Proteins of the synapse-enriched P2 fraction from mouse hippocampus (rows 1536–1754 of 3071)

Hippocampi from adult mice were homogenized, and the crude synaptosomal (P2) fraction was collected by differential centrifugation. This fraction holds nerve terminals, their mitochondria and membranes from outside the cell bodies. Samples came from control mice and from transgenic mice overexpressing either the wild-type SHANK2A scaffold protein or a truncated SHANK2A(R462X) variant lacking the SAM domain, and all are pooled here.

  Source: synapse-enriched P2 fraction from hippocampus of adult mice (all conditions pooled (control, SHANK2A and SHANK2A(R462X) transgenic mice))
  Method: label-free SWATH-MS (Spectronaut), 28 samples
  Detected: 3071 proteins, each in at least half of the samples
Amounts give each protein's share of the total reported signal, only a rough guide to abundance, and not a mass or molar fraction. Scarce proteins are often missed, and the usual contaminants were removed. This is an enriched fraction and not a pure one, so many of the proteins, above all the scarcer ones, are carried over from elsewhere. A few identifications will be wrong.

Rank	Gene name	Name	Amount (ppm)	Detected in	Known location
1536	Ptp4a2	Protein tyrosine phosphatase type IVA 2	66	28/28	cell membrane and early endosome
1537	Nwd2	NACHT and WD repeat domain-containing protein 2	66	28/28	
1538	Dagla	Diacylglycerol lipase-alpha	66	28/28	cell membrane and cell projection
1539	Abcb7	Iron-sulfur clusters transporter ABCB7, mitochondrial	66	28/28	mitochondrion
1540	Psmb2	Proteasome subunit beta type-2	66	28/28	cytoplasm and nucleus
1541	Crkl	Crk-like protein	66	28/28	
1542	Fam171a2	Protein FAM171A2	66	28/28	membrane
1543	Acsf2	Medium-chain acyl-CoA ligase ACSF2, mitochondrial	66	28/28	mitochondrion
1544	Slc12a9	Solute carrier family 12 member 9	65	28/28	cell membrane and lysosome
1545	Sgta	Small glutamine-rich tetratricopeptide repeat-containing protein alpha	65	28/28	cytoplasm and nucleus
1546	Sipa1l1	Signal-induced proliferation-associated 1-like protein 1	65	28/28	cytoplasm and cytoskeleton
1547	Tsfm	Elongation factor Ts, mitochondrial	65	28/28	mitochondrion
1548	Txnrd1	Thioredoxin reductase 1, cytoplasmic	65	28/28	cytoplasm
1549	Slc7a8	Large neutral amino acids transporter small subunit 2	65	28/28	cell membrane and basolateral cell membrane
1550	Hpcal4	Hippocalcin-like protein 4	65	28/28	
1551	Eif4e	Eukaryotic translation initiation factor 4E	65	28/28	cytoplasm and p-body
1552	Rims2	Regulating synaptic membrane exocytosis protein 2	65	28/28	synapse and synaptosome
1553	Naca	Nascent polypeptide-associated complex subunit alpha	65	28/28	cytoplasm and nucleus
1554	Rnh1	Ribonuclease inhibitor	65	28/28	cytoplasm and nucleus
1555	Nudt3	Diphosphoinositol polyphosphate phosphohydrolase 1	65	28/28	cytoplasm and nucleus
1556	Ppa2	Inorganic pyrophosphatase 2, mitochondrial	65	28/28	mitochondrion
1557	Gsr	Glutathione reductase, mitochondrial	65	28/28	mitochondrion and cytoplasm
1558	Chchd2	Coiled-coil-helix-coiled-coil-helix domain-containing protein 2	65	28/28	nucleus and mitochondrion
1559	Naa15	N-alpha-acetyltransferase 15, NatA auxiliary subunit	65	28/28	cytoplasm and nucleus
1560	Dnaja2	DnaJ homolog subfamily A member 2	65	28/28	membrane
1561	Mccc2	Methylcrotonoyl-CoA carboxylase beta chain, mitochondrial	65	28/28	mitochondrion
1562	Spr	Sepiapterin reductase	65	28/28	cytoplasm
1563	Ipo5	Importin-5	65	28/28	cytoplasm and nucleus
1564	Sec24c	SEC24 homolog C, COPII coat complex component	64	28/28	
1565	Dync1li2	Cytoplasmic dynein 1 light intermediate chain 2	64	28/28	cytoplasm and cytoskeleton
1566	Homer3	Homer protein homolog 3	64	28/28	cytoplasm and postsynaptic density
1567	Cep170b	Centrosomal protein of 170 kDa protein B	64	28/28	cytoplasm and cytoskeleton
1568	Adcyap1r1	Pituitary adenylate cyclase-activating polypeptide type I receptor	64	28/28	cell membrane
1569	Psmd2	26S proteasome non-ATPase regulatory subunit 2	64	28/28	
1570	Myl6	Myosin light polypeptide 6	64	28/28	
1571	Isoc2a	Isochorismatase domain-containing protein 2A	64	28/28	cytoplasm and nucleus
1572	Nell2	Protein kinase C-binding protein NELL2	64	28/28	secreted
1573	Rmnd1	Required for meiotic nuclear division protein 1 homolog	64	28/28	mitochondrion
1574	Dhodh	Dihydroorotate dehydrogenase (quinone), mitochondrial	64	28/28	mitochondrion
1575	Usp9x	Ubiquitin carboxyl-terminal hydrolase 9X	64	28/28	cytoplasm and cytosol
1576	Nrdc	Nardilysin	64	28/28	mitochondrion and cell projection
1577	Aars1	Alanine--tRNA ligase, cytoplasmic	64	28/28	cytoplasm and nucleus
1578	Aldh18a1	Delta-1-pyrroline-5-carboxylate synthase	64	28/28	mitochondrion
1579	Acads	Short-chain specific acyl-CoA dehydrogenase, mitochondrial	64	28/28	mitochondrion
1580	Tpd52l2	Tumor protein D54	64	28/28	
1581	Dpm1	Dolichol-phosphate mannosyltransferase subunit 1	63	28/28	endoplasmic reticulum
1582	Gnl1	Guanine nucleotide-binding protein-like 1	63	28/28	
1583	Aldh9a1	4-trimethylaminobutyraldehyde dehydrogenase	63	28/28	cytoplasm and cytosol
1584	Abhd6	Monoacylglycerol lipase ABHD6	63	28/28	late endosome membrane and lysosome
1585	Arsb	Arylsulfatase B	63	28/28	lysosome and cell surface
1586	Trio	Triple functional domain protein	63	28/28	cytoplasm and cell projection
1587	Hnrnpab	Heterogeneous nuclear ribonucleoprotein A/B	63	28/28	nucleus and cytoplasm
1588	Crk	Adapter molecule crk	63	28/28	cytoplasm and cell membrane
1589	S100a13	Protein S100-A13	63	28/28	cytoplasm and secreted
1590	Plxnb1	Plexin-B1	63	28/28	cell membrane
1591	Lman2l	VIP36-like protein	63	28/28	endoplasmic reticulum and Golgi
1592	Wars1	Tryptophan--tRNA ligase, cytoplasmic	63	28/28	cytoplasm
1593	Fibp	Acidic fibroblast growth factor intracellular-binding protein	63	28/28	nucleus and endomembrane system
1594	Mrpl21	Large ribosomal subunit protein bL21m	63	27/28	mitochondrion
1595	Eif3c	Eukaryotic translation initiation factor 3 subunit C	63	28/28	cytoplasm
1596	Dusp3	Dual specificity protein phosphatase 3	63	28/28	nucleus and cytoplasm
1597	Shmt2	Serine hydroxymethyltransferase, mitochondrial	63	28/28	mitochondrion and cytoplasm
1598	Ppp5c	Serine/threonine-protein phosphatase 5	63	28/28	nucleus and cytoplasm
1599	Vamp3	Vesicle-associated membrane protein 3	63	28/28	early endosome membrane and recycling endosome membrane
1600	Elmod1	ELMO domain-containing protein 1	63	28/28	
1601	Slc39a10	Zinc transporter ZIP10	63	28/28	cell membrane and apical cell membrane
1602	Nedd8	Ubiquitin-like protein NEDD8	62	28/28	nucleus
1603	Lta4h	Leukotriene A-4 hydrolase	62	28/28	cytoplasm
1604	Cars1	Cysteine--tRNA ligase, cytoplasmic	62	28/28	cytoplasm
1605	Arhgap44	Rho GTPase-activating protein 44	62	28/28	cell projection and dendritic spine
1606	Tmed9	Transmembrane emp24 domain-containing protein 9	62	28/28	endoplasmic reticulum and Golgi
1607	Rps24	Small ribosomal subunit protein eS24	62	28/28	cytoplasm and nucleus
1608	Tmem132b	Transmembrane protein 132B	62	28/28	
1609	Osbpl8	Oxysterol-binding protein-related protein 8	62	28/28	endoplasmic reticulum and nucleus
1610	Trim9	E3 ubiquitin-protein ligase TRIM9	62	28/28	cytoplasm and cell projection
1611	Actr10	Actin-related protein 10	62	28/28	cytoplasm and cytoskeleton
1612	Kif21a	Kinesin-like protein KIF21A	61	28/28	cytoplasm and cytoskeleton
1613	Mthfd1	C-1-tetrahydrofolate synthase, cytoplasmic	61	28/28	cytoplasm
1614	Lcmt1	Leucine carboxyl methyltransferase 1	61	28/28	
1615	Csnk1g1/Csnk1g2	Casein kinase I isoform gamma-1	61	28/28	cytoplasm
1616	Pgd	6-phosphogluconate dehydrogenase, decarboxylating	61	28/28	cytoplasm
1617	Dnajb6/Dnajb7	DnaJ homolog subfamily B member 6	61	28/28	cytoplasm and perinuclear region
1618	Eea1	Early endosome antigen 1	61	28/28	cytoplasm and early endosome membrane
1619	Nucb1	Nucleobindin-1	61	28/28	Golgi and cytoplasm
1620	Vps51	Vacuolar protein sorting-associated protein 51 homolog	61	28/28	Golgi and recycling endosome
1621	Mrpl45	Large ribosomal subunit protein mL45	61	28/28	mitochondrion
1622	Tmem121b	Transmembrane protein 121B	61	28/28	
1623	Mrrf	Ribosome-recycling factor, mitochondrial	61	28/28	mitochondrion
1624	Rab30	Ras-related protein Rab-30	61	28/28	membrane and Golgi
1625	Rbbp9	Serine hydrolase RBBP9	61	28/28	
1626	Psmd5	26S proteasome non-ATPase regulatory subunit 5	61	28/28	
1627	Mapk3	Mitogen-activated protein kinase 3	61	28/28	cytoplasm and nucleus
1628	Pip4p1	Type 1 phosphatidylinositol 4,5-bisphosphate 4-phosphatase	61	28/28	late endosome membrane and lysosome
1629	Cyria	CYFIP-related Rac1 interactor A	61	28/28	membrane
1630	Cacnb3	Voltage-dependent L-type calcium channel subunit beta-3	60	28/28	cytoplasm
1631	Erp44	Endoplasmic reticulum resident protein 44	60	28/28	endoplasmic reticulum
1632	Paics	Bifunctional phosphoribosylaminoimidazole carboxylase/phosphoribosylaminoimidazole succinocarboxamide synthetase	60	28/28	
1633	Cul2	Cullin-2	60	28/28	nucleus
1634	Ltn1	E3 ubiquitin-protein ligase listerin	60	28/28	cytoplasm and cytosol
1635	Mblac2	Acyl-coenzyme A thioesterase MBLAC2	60	28/28	endoplasmic reticulum and cell membrane
1636	Ube2k	Ubiquitin-conjugating enzyme E2 K	60	28/28	cytoplasm
1637	Svop	Synaptic vesicle 2-related protein	60	28/28	cytoplasmic vesicle and secretory vesicle
1638	Spata2l	Spermatogenesis-associated protein 2-like protein	60	28/28	
1639	Marchf5	E3 ubiquitin-protein ligase MARCHF5	60	28/28	mitochondrion and endoplasmic reticulum
1640	Ncl	Nucleolin	60	28/28	nucleus and nucleolus
1641	Nadk2	NAD kinase 2, mitochondrial	60	28/28	mitochondrion
1642	Sh3bgrl2	SH3 domain-binding glutamic acid-rich-like protein 2	60	28/28	nucleus
1643	Fhl1	Four and a half LIM domains protein 1	60	28/28	cytoplasm and nucleus
1644	Copb1	Coatomer subunit beta	60	28/28	cytoplasm and Golgi
1645	Kcnj3	G protein-activated inward rectifier potassium channel 1	60	28/28	membrane
1646	Mpp1	55 kDa erythrocyte membrane protein	60	28/28	cell membrane and cell projection
1647	Pitpnm1	Membrane-associated phosphatidylinositol transfer protein 1	60	28/28	cytoplasm and Golgi
1648	Vat1	Synaptic vesicle membrane protein VAT-1 homolog	60	28/28	cytoplasm and mitochondrion
1649	Sorbs1	Sorbin and SH3 domain-containing protein 1	59	28/28	cell junction and adherens junction
1650	Purb	Transcriptional regulator protein Pur-beta	59	28/28	nucleus
1651	Rpl8	Large ribosomal subunit protein uL2	59	28/28	cytoplasm
1652	Fxyd6	FXYD domain-containing ion transport regulator 6	59	28/28	cell membrane
1653	Synj2bp	Synaptojanin-2-binding protein	59	28/28	mitochondrion and cytoplasm
1654	Vps53	Vacuolar protein sorting-associated protein 53 homolog	59	28/28	Golgi and endosome membrane
1655	Nudc	Nuclear migration protein nudC	59	28/28	cytoplasm and cytoskeleton
1656	Rcn2	Reticulocalbin-2	59	28/28	endoplasmic reticulum
1657	Exoc2	Exocyst complex component 2	59	28/28	midbody and midbody ring
1658	Eprs1	Bifunctional glutamate/proline--tRNA ligase	59	28/28	cytoplasm and cytosol
1659	Actn2	Alpha-actinin-2	59	28/28	cytoplasm and myofibril
1660	Ctnnd1	Catenin delta-1	59	28/28	cell junction and adherens junction
1661	Ap1s1	AP-1 complex subunit sigma-1A	59	28/28	Golgi and cytoplasmic vesicle membrane
1662	Micu1	Calcium uptake protein 1, mitochondrial	59	28/28	mitochondrion
1663	Nbea	Neurobeachin	59	28/28	membrane and endomembrane system
1664	Slc25a20	Mitochondrial carnitine/acylcarnitine carrier protein	59	28/28	mitochondrion
1665	Mmut	Methylmalonyl-CoA mutase, mitochondrial	59	28/28	mitochondrion and cytoplasm
1666	Ppp2r5d	Serine/threonine-protein phosphatase 2A 56 kDa regulatory subunit	59	28/28	
1667	Spcs2	Signal peptidase complex subunit 2	59	28/28	endoplasmic reticulum
1668	Atic	Bifunctional purine biosynthesis protein ATIC	58	28/28	cytoplasm and cytosol
1669	Lnpep	Leucyl-cystinyl aminopeptidase	58	28/28	cell membrane and endomembrane system
1670	Calu	Calumenin	58	28/28	endoplasmic reticulum and Golgi
1671	Irgq	Immunity-related GTPase family Q protein	58	28/28	lysosome and cytoplasmic vesicle
1672	Coq7	NADPH-dependent 3-demethoxyubiquinone 3-hydroxylase, mitochondrial	58	28/28	mitochondrion
1673	Slc6a9	Sodium- and chloride-dependent glycine transporter 1	58	28/28	cell membrane
1674	Asphd2	Aspartate beta-hydroxylase domain-containing protein 2	58	28/28	membrane
1675	Gabra5	Gamma-aminobutyric acid receptor subunit alpha-5	58	28/28	postsynaptic cell membrane and cell membrane
1676	Ppp1r9b	Neurabin-2	58	28/28	cytoplasm and cytoskeleton
1677	Lrrc47	Leucine-rich repeat-containing protein 47	58	28/28	
1678	Gcdh	Glutaryl-CoA dehydrogenase, mitochondrial	58	28/28	mitochondrion
1679	Fxr1	RNA-binding protein FXR1	58	28/28	cytoplasm and cytoplasmic ribonucleoprotein granule
1680	Clcn6	H(+)/Cl(-) exchange transporter 6	58	28/28	late endosome membrane
1681	Lysmd1	LysM and putative peptidoglycan-binding domain-containing protein 1	58	28/28	
1682	Mink1	Misshapen-like kinase 1	58	28/28	cytoplasm and postsynaptic density
1683	Lhfpl4	LHFPL tetraspan subfamily member 4 protein	57	27/28	cell projection and dendrite
1684	Hsd17b8	(3R)-3-hydroxyacyl-CoA dehydrogenase	57	28/28	mitochondrion
1685	Smpd3	Sphingomyelin phosphodiesterase 3	57	28/28	Golgi and cell membrane
1686	Rtn4ip1	NAD(P)H oxidoreductase RTN4IP1, mitochondrial	57	28/28	mitochondrion
1687	Tenm2	Teneurin-2	57	28/28	cell membrane and presynaptic cell membrane
1688	Kars1	Lysine--tRNA ligase	57	28/28	cytoplasm and cytosol
1689	Bcat2	Branched-chain-amino-acid aminotransferase, mitochondrial	57	28/28	mitochondrion
1690	Syt17	Synaptotagmin-17	57	28/28	membrane
1691	Rap2c/Rap2a	Ras-related protein Rap-2c	57	28/28	cytoplasm and recycling endosome membrane
1692	Aldh1a1	Aldehyde dehydrogenase 1A1	57	28/28	cytoplasm and cytosol
1693	Pgls	6-phosphogluconolactonase	57	28/28	cytoplasm
1694	Ncstn	Nicastrin	57	28/28	membrane and cytoplasmic vesicle membrane
1695	Epn1	Epsin-1	57	28/28	cytoplasm and cell membrane
1696	Gabrb2	Gamma-aminobutyric acid receptor subunit beta-2	56	28/28	postsynaptic cell membrane and cell membrane
1697	Timm10b	Mitochondrial import inner membrane translocase subunit Tim10 B	56	28/28	mitochondrion
1698	Nit1	Deaminated glutathione amidase	56	28/28	mitochondrion and cytoplasm
1699	Timm8a1	Mitochondrial import inner membrane translocase subunit Tim8 A	56	28/28	mitochondrion
1700	Grm3	Metabotropic glutamate receptor 3	56	28/28	cell membrane
1701	Tom1	Target of Myb1 membrane trafficking protein	56	27/28	cytoplasm and endosome membrane
1702	Pi4k2a	Phosphatidylinositol 4-kinase type 2-alpha	56	28/28	Golgi and membrane raft
1703	Plgrkt	Plasminogen receptor (KT)	56	28/28	cell membrane
1704	Ppt1	Palmitoyl-protein thioesterase 1	56	28/28	lysosome and secreted
1705	Cd38	ADP-ribosyl cyclase/cyclic ADP-ribose hydrolase 1	56	28/28	membrane
1706	Ttyh3	Protein tweety homolog 3	56	28/28	cell membrane
1707	Chmp2a	Charged multivesicular body protein 2a	56	27/28	late endosome membrane and cytoplasm
1708	Tars3	Threonine--tRNA ligase 2, cytoplasmic	56	28/28	cytoplasm and nucleus
1709	Coq8a	Atypical kinase COQ8A, mitochondrial	56	28/28	mitochondrion
1710	Stx16	Syntaxin-16	56	28/28	Golgi
1711	Dynlrb1	Dynein light chain roadblock-type 1	56	28/28	cytoplasm and cytoskeleton
1712	Ntng2	Netrin-G2	56	28/28	cell membrane
1713	Nif3l1	NIF3-like protein 1	56	28/28	cytoplasm and nucleus
1714	Pip5k1a	Phosphatidylinositol 4-phosphate 5-kinase type-1 alpha	56	28/28	cell membrane and cytoplasm
1715	Eif3m	Eukaryotic translation initiation factor 3 subunit M	55	28/28	cytoplasm
1716	Inpp1	Inositol polyphosphate 1-phosphatase	55	28/28	
1717	Prrc2c	Protein PRRC2C	55	28/28	cytoplasm and stress granule
1718	Ndufaf3	NADH dehydrogenase [ubiquinone] 1 alpha subcomplex assembly factor 3	55	28/28	nucleus and mitochondrion
1719	Hcn1	Potassium/sodium hyperpolarization-activated cyclic nucleotide-gated channel 1	55	28/28	cell membrane
1720	Exoc5	Exocyst complex component 5	55	28/28	cytoplasm and midbody
1721	Txnrd2	Thioredoxin reductase 2, mitochondrial	55	28/28	mitochondrion
1722	Rpl5	Large ribosomal subunit protein uL18	55	28/28	cytoplasm and nucleus
1723	Cplx1	Complexin-1	55	28/28	cytoplasm and cytosol
1724	Derl1	Derlin-1	55	28/28	endoplasmic reticulum
1725	Prpsap2	Phosphoribosyl pyrophosphate synthase-associated protein 2	55	28/28	
1726	Rgs14	Regulator of G-protein signaling 14	55	28/28	nucleus and pml body
1727	Spryd7	SPRY domain-containing protein 7	55	28/28	
1728	Gsto1	Glutathione S-transferase omega-1	55	28/28	cytoplasm and cytosol
1729	Pip4p2	Type 2 phosphatidylinositol 4,5-bisphosphate 4-phosphatase	55	28/28	late endosome membrane and lysosome
1730	Acyp1	Acylphosphatase-1	55	28/28	
1731	Stxbp6	Syntaxin-binding protein 6	55	28/28	cytoplasm and membrane
1732	Uggt1	UDP-glucose:glycoprotein glucosyltransferase 1	54	28/28	endoplasmic reticulum
1733	Thop1	Thimet oligopeptidase	54	28/28	cytoplasm
1734	Dgkh	Diacylglycerol kinase eta	54	27/28	cytoplasm and cell membrane
1735	Sgtb	Small glutamine-rich tetratricopeptide repeat-containing protein beta	54	28/28	
1736	Mmab	Corrinoid adenosyltransferase MMAB	54	25/28	mitochondrion
1737	Podxl2	Podocalyxin-like protein 2	54	28/28	membrane
1738	Kif5b	Kinesin-1 heavy chain	54	28/28	cytoplasm and cytoskeleton
1739	Zmpste24	CAAX prenyl protease 1 homolog	54	28/28	endoplasmic reticulum and nucleus
1740	Ncln	BOS complex subunit NCLN	54	28/28	endoplasmic reticulum
1741	Stt3b	Dolichyl-diphosphooligosaccharide--protein glycosyltransferase subunit STT3B	54	28/28	endoplasmic reticulum
1742	Slc17a6	Vesicular glutamate transporter 2	54	28/28	cytoplasmic vesicle and secretory vesicle
1743	Enah	Protein enabled homolog	54	28/28	cytoplasm and cytoskeleton
1744	Fmr1	Fragile X messenger ribonucleoprotein 1	54	28/28	cytoplasm and cytoplasmic ribonucleoprotein granule
1745	Psmd1	26S proteasome non-ATPase regulatory subunit 1	54	28/28	
1746	Aco1	Cytoplasmic aconitate hydratase	54	28/28	cytoplasm and cytosol
1747	Ptpn5	Tyrosine-protein phosphatase non-receptor type 5	54	28/28	endoplasmic reticulum and cytoplasm
1748	Akap5	A-kinase anchor protein 5	54	28/28	postsynaptic recycling endosome membrane and cell projection
1749	Cacng3	Voltage-dependent calcium channel gamma-3 subunit	54	16/28	membrane
1750	Dctn5	Dynactin subunit 5	54	28/28	cytoplasm and cytoskeleton
1751	Ktn1	Kinectin 1	54	28/28	
1752	Prepl	Prolyl endopeptidase-like	54	28/28	cytoplasm and cytosol
1753	Mboat7	Membrane-bound acylglycerophosphatidylinositol O-acyltransferase MBOAT7	54	28/28	endoplasmic reticulum
1754	Ufl1	E3 UFM1-protein ligase 1	54	28/28	endoplasmic reticulum and cytoplasm